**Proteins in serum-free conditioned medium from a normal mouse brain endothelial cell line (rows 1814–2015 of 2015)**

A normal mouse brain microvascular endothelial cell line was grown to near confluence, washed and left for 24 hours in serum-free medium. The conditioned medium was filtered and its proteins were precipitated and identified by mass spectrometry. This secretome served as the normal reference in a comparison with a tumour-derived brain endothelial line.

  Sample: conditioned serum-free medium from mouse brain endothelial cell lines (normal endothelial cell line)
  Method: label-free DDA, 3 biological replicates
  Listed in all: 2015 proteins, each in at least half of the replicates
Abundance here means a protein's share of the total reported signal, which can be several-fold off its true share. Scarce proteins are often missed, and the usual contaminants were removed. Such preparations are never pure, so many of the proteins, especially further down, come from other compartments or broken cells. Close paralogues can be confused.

rank	gene name	protein name	abundance (ppm)
1814	Ano6	Anoctamin-6	5.2
1815	Uqcrc2	Cytochrome b-c1 complex subunit 2, mitochondrial	5.2
1816	Notch2	Neurogenic locus notch homolog protein 2	5.2
1817	Btf3l4	Transcription factor BTF3 homolog 4	5.1
1818	Dnajc9	DnaJ homolog subfamily C member 9	5.1
1819	Slc25a3	Solute carrier family 25 member 3	5.1
1820	Nipsnap3b	Protein NipSnap homolog 3B	5.1
1821	Pdgfc	Platelet-derived growth factor C	5.1
1822	Rpp30	Ribonuclease P protein subunit p30	5.1
1823	Shisa5	Protein shisa-5	5.1
1824	Aida	Axin interactor, dorsalization-associated protein	5.1
1825	Dctn4	Dynactin subunit 4	5.1
1826	Abi3bp	ABI family member 3 binding protein	5
1827	Apeh	Acylamino-acid-releasing enzyme	5
1828	H1-1	Histone H1.1	4.9
1829	Gmpr2	GMP reductase 2	4.9
1830	Gsk3a	Glycogen synthase kinase-3 alpha	4.9
1831	Cdc16	Cell division cycle protein 16 homolog	4.9
1832	Fhl1	Four and a half LIM domains protein 1	4.9
1833	Uchl5	Ubiquitin carboxyl-terminal hydrolase isozyme L5	4.8
1834	Emilin2	EMILIN-2	4.8
1835	Gmds	GDP-mannose 4,6 dehydratase	4.8
1836	Enpp5	Ectonucleotide pyrophosphatase/phosphodiesterase family member 5	4.8
1837	Nt5c2	Cytosolic purine 5'-nucleotidase	4.8
1838	Ctbp2	C-terminal-binding protein 2	4.8
1839	Bicd2	Protein bicaudal D homolog 2	4.7
1840	Myo18a	Unconventional myosin-XVIIIa	4.7
1841	Ecpas	Proteasome adapter and scaffold protein ECM29	4.7
1842	Ccdc6	Coiled-coil domain-containing protein 6	4.7
1843	Acot1	Acyl-coenzyme A thioesterase 1	4.7
1844	Rhog	Rho-related GTP-binding protein RhoG	4.7
1845	Rpp40	Ribonuclease P protein subunit p40	4.6
1846	Adamts7	A disintegrin and metalloproteinase with thrombospondin motifs 7	4.6
1847	Mtrex	Exosome RNA helicase MTR4	4.5
1848	Rala	Ras-related protein Ral-A	4.5
1849	Prpf4	U4/U6 small nuclear ribonucleoprotein Prp4	4.5
1850	Impact	Protein IMPACT	4.5
1851	Lox	Protein-lysine 6-oxidase	4.5
1852	U2af1	Splicing factor U2AF 35 kDa subunit	4.5
1853	Crlf3	Cytokine receptor-like factor 3	4.4
1854	Aldh16a1	Aldehyde dehydrogenase family 16 member A1	4.4
1855	Ppm1a	Protein phosphatase 1A	4.4
1856	Vrk1	Serine/threonine-protein kinase VRK1	4.3
1857	Anp32a	Acidic leucine-rich nuclear phosphoprotein 32 family member A	4.3
1858	Dnph1	5-hydroxymethyl-dUMP N-hydrolase	4.3
1859	Wasf2	Actin-binding protein WASF2	4.3
1860	Polr2b	DNA-directed RNA polymerase II subunit RPB2	4.2
1861	Hhipl1	HHIP-like protein 1	4.2
1862	Cat	Catalase	4.2
1863	Ddx42	ATP-dependent RNA helicase DDX42	4.2
1864	Brcc3	Lys-63-specific deubiquitinase BRCC36	4.2
1865	Fbxo6	F-box only protein 6	4.2
1866	Arf6	ADP-ribosylation factor 6	4.1
1867	Lsm5	U6 snRNA-associated Sm-like protein LSm5	4.1
1868	Gtf2i	General transcription factor II-I	4.1
1869	Dut	Deoxyuridine 5'-triphosphate nucleotidohydrolase	4.1
1870	Aplp1	Amyloid beta precursor like protein 1	4.1
1871	Olfml2b	Olfactomedin-like protein 2B	4
1872	Etfb	Electron transfer flavoprotein subunit beta	4
1873	Wdr82	WD repeat-containing protein 82	4
1874	Plpbp	Pyridoxal phosphate homeostasis protein	4
1875	Ak3	GTP:AMP phosphotransferase AK3, mitochondrial	4
1876	Rpl22l1	Ribosomal protein eL22-like 1	4
1877	Nedd8	Ubiquitin-like protein NEDD8	3.9
1878	Lman2	Vesicular integral-membrane protein VIP36	3.9
1879	Rela	Transcription factor p65	3.8
1880	Gfap	Glial fibrillary acidic protein	3.8
1881	Ppie	Peptidyl-prolyl cis-trans isomerase E	3.8
1882	Myh7b	Myosin-7B	3.8
1883	Cryz	Quinone oxidoreductase	3.8
1884	Fam98a	Protein FAM98A	3.7
1885	Erap1	Endoplasmic reticulum aminopeptidase 1	3.7
1886	Rbmx	RNA-binding motif protein, X chromosome	3.7
1887	Shoc2	Leucine-rich repeat protein SHOC-2	3.6
1888	Uba5	Ubiquitin-like modifier-activating enzyme 5	3.6
1889	Chst12	Carbohydrate sulfotransferase 12	3.6
1890	Diaph1	Protein diaphanous homolog 1	3.5
1891	Dysf	Dysferlin	3.5
1892	Dck	Deoxycytidine kinase	3.5
1893	Ubl5	Ubiquitin-like protein 5	3.4
1894	Cert1	Ceramide transfer protein	3.4
1895	Lama2	Laminin subunit alpha-2	3.4
1896	Ubap2	Ubiquitin-associated protein 2	3.4
1897	Pdia5	Protein disulfide-isomerase A5	3.4
1898	Ap1s1	AP-1 complex subunit sigma-1A	3.4
1899	Dis3	Exosome complex exonuclease RRP44	3.3
1900	Cstf3	Cleavage stimulation factor subunit 3	3.3
1901	Anxa8	Annexin A8	3.3
1902	Hspb1	Heat shock protein beta-1	3.3
1903	Prpsap1	Phosphoribosyl pyrophosphate synthase-associated protein 1	3.2
1904	Map2k2	Dual specificity mitogen-activated protein kinase kinase 2	3.2
1905	Col4a5	Col4a5 protein	3.1
1906	Ppp4r1	Serine/threonine-protein phosphatase 4 regulatory subunit 1	3.1
1907	Larp1	La-related protein 1	3.1
1908	Rpa3	Replication protein A 14 kDa subunit	3.1
1909	Gipc1	PDZ domain-containing protein GIPC1	3.1
1910	Tp53	Cellular tumor antigen p53	3.1
1911	Sulf1	Extracellular sulfatase Sulf-1	3.1
1912	Apbb1ip	Amyloid beta A4 precursor protein-binding family B member 1-interacting protein	3.1
1913	Tsn	Translin	3
1914	Jup	Junction plakoglobin	3
1915	Pals2	Protein PALS2	3
1916	Adnp	Activity-dependent neuroprotector homeobox protein	3
1917	Lonp1	Lon protease homolog, mitochondrial	2.9
1918	Cnot3	CCR4-NOT transcription complex subunit 3	2.9
1919	Nefl	Neurofilament light polypeptide	2.8
1920	Rad23a	UV excision repair protein RAD23 homolog A	2.8
1921	Mvb12a	Multivesicular body subunit 12A	2.8
1922	Ppat	Amidophosphoribosyltransferase	2.8
1923	Lifr	Leukemia inhibitory factor receptor	2.8
1924	Nek7	Serine/threonine-protein kinase Nek7	2.8
1925	Man2a2	Alpha-mannosidase 2x	2.7
1926	Angptl7	Angiopoietin-related protein 7	2.7
1927	Txndc9	Thioredoxin domain-containing protein 9	2.7
1928	Vps37c	Vacuolar protein sorting-associated protein 37C	2.7
1929	Urod	Uroporphyrinogen decarboxylase	2.7
1930	Palm	Paralemmin-1	2.7
1931	Efnb1	Ephrin-B1	2.6
1932	Chm	Rab proteins geranylgeranyltransferase component A 1	2.6
1933	Ptk7	Inactive tyrosine-protein kinase 7	2.6
1934	Pak1	Serine/threonine-protein kinase PAK 1	2.6
1935	Gnaq	Guanine nucleotide-binding protein G(q) subunit alpha	2.6
1936	Prmt3	Protein arginine N-methyltransferase 3	2.6
1937	Cdc40	Pre-mRNA-processing factor 17	2.6
1938	Gbe1	1,4-alpha-glucan-branching enzyme	2.6
1939	Stk24	Serine/threonine-protein kinase 24	2.5
1940	Copg2	Coatomer subunit gamma-2	2.5
1941	Cdk2	Cyclin-dependent kinase 2	2.5
1942	Fam171a1	Family with sequence similarity 171, member A1	2.5
1943	Srp68	Signal recognition particle subunit SRP68	2.5
1944	Actr10	Actin-related protein 10	2.5
1945	Cul2	Cullin-2	2.5
1946	Aprt	Adenine phosphoribosyltransferase	2.4
1947	Mia3	Transport and Golgi organization protein 1 homolog	2.4
1948	Eps8	Epidermal growth factor receptor kinase substrate 8	2.4
1949	Myo1e	Unconventional myosin-Ie	2.3
1950	Copz2	Coatomer subunit zeta-2	2.3
1951	Rras	Ras-related protein R-Ras	2.3
1952	Rprd1b	Regulation of nuclear pre-mRNA domain-containing protein 1B	2.3
1953	Actg1	Actin, cytoplasmic 2	2.3
1954	Acaca	Acetyl-CoA carboxylase 1	2.3
1955	Cpsf1	Cleavage and polyadenylation specificity factor subunit 1	2.3
1956	Fam162a	Protein FAM162A	2.3
1957	Pcdh7	Protocadherin 7	2.3
1958	Klc2	Kinesin light chain 2	2.2
1959	Smarcd2	SWI/SNF-related matrix-associated actin-dependent regulator of chromatin subfamily D member 2	2.2
1960	Polr2a	DNA-directed RNA polymerase II subunit RPB1	2.2
1961	Col2a1	Collagen alpha-1(II) chain	2.2
1962	Crot	Peroxisomal carnitine O-octanoyltransferase	2.2
1963	Szrd1	SUZ RNA-binding domain-containing	2.1
1964	Ripk1	Receptor-interacting serine/threonine-protein kinase 1	2.1
1965	Dnajb9	DnaJ homolog subfamily B member 9	2
1966	Gphn	Gephyrin	2
1967	Ctla2b	Protein CTLA-2-beta	2
1968	Stam	Signal transducing adapter molecule 1	2
1969	Aspscr1	Tether containing UBX domain for GLUT4	2
1970	Megf6	Multiple epidermal growth factor-like domains protein 6	1.9
1971	Cnot1	CCR4-NOT transcription complex subunit 1	1.9
1972	Srp14	Signal recognition particle 14 kDa protein	1.9
1973	Rarres2	Retinoic acid receptor responder protein 2	1.9
1974	Axl	Tyrosine-protein kinase receptor UFO	1.9
1975	Cstf1	Cleavage stimulation factor subunit 1	1.8
1976	Llph	Protein LLP homolog	1.8
1977	Pafah1b3	Platelet-activating factor acetylhydrolase IB subunit alpha1	1.7
1978	Ppp6r3	Serine/threonine-protein phosphatase 6 regulatory subunit 3	1.7
1979	H2-K1	H-2 class I histocompatibility antigen, K-B alpha chain	1.7
1980	Pan2	PAN2-PAN3 deadenylation complex catalytic subunit Pan2	1.7
1981	Hcfc1	Host cell factor 1	1.6
1982	Zfr	Zinc finger RNA-binding protein	1.6
1983	Hspa4l	Heat shock 70 kDa protein 4L	1.6
1984	Golga3	Golgin subfamily A member 3	1.6
1985	Snx33	Sorting nexin-33	1.6
1986	Trmt61a	tRNA (adenine(58)-N(1))-methyltransferase catalytic subunit TRMT61A	1.5
1987	Anxa11	Annexin A11	1.5
1988	Decr1	2,4-dienoyl-CoA reductase [(3E)-enoyl-CoA-producing], mitochondrial	1.5
1989	Pla2g4a	Cytosolic phospholipase A2	1.5
1990	Ipo4	Importin-4	1.4
1991	Prkar2a	cAMP-dependent protein kinase type II-alpha regulatory subunit	1.4
1992	Gpc4	Glypican-4	1.4
1993	Supt6h	Transcription elongation factor SPT6	1.3
1994	Edc4	Enhancer of mRNA-decapping protein 4	1.3
1995	Ifi204	Interferon-activable protein 204	1.3
1996	Ppp2r5d	Serine/threonine-protein phosphatase 2A 56 kDa regulatory subunit	1.2
1997	Osmr	Oncostatin-M-specific receptor subunit beta	1.2
1998	Angptl4	Angiopoietin-related protein 4	1.2
1999	Cask	Peripheral plasma membrane protein CASK	1.2
2000	Egfr	Epidermal growth factor receptor	1.1
2001	Pola1	DNA polymerase alpha catalytic subunit	1.1
2002	Strn4	Striatin-4	1.1
2003	Trim47	E3 ubiquitin-protein ligase TRIM47	1.1
2004	Stat3	Signal transducer and activator of transcription 3	1.1
2005	Scyl2	SCY1-like protein 2	1
2006	Commd8	COMM domain-containing protein 8	0.97
2007	H3-3a	Histone H3.3	0.94
2008	Cdh3	Cadherin-3	0.91
2009	Smarcc1	SWI/SNF complex subunit SMARCC1	0.91
2010	Ildr2	Immunoglobulin-like domain-containing receptor 2	0.91
2011	Atg7	Ubiquitin-like modifier-activating enzyme ATG7	0.83
2012	Fam50a	Protein FAM50A	0.69
2013	Vegfa	Vascular endothelial growth factor A, long form	0.69
2014	Phax	Phosphorylated adapter RNA export protein	0.68
2015	Tle4	Transducin-like enhancer protein 4	0.65